Title: Rat INS-1E insulinoma cells after 16 hours of palmitate versus untreated

INS-1E is a rat insulinoma line used as a cultured β-cell model. Exposure to the saturated fatty acid palmitate models the lipotoxic β-cell damage thought to contribute to type 2 diabetes. Cells treated with 0.4 mM albumin-bound palmitate for 16 hours are compared with cells harvested at the start of treatment.

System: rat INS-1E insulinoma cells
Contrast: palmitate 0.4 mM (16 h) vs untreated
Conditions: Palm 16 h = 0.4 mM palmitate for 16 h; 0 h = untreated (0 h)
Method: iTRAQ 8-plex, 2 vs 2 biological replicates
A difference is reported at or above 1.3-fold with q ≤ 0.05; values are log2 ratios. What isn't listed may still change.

Of 5719 proteins compared, 1 was higher and none lower in “Palm 16 h” than in “0 h”.

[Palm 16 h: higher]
Adipor2 – Protein Adipor2 [G3V707] | +2.4, 2/2 agree

The clearest change is a rise in adiponectin receptor 2, a membrane receptor whose signalling has been linked to ceramide turnover and fatty acid handling.